**dnajb1b, DnaJ (Hsp40) homolog, subfamily B, member 1b, Danio rerio [B8JM56]**

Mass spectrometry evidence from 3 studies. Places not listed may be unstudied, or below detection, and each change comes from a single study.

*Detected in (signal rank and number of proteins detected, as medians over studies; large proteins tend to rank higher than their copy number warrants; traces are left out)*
- sperm | #1400 of 4700 (1 study)
- larval trunk | #3200 of 5700 (1 study)
- ventricle | #3500 of 5000 (1 study)
- atrium | #3600 of 5300 (1 study)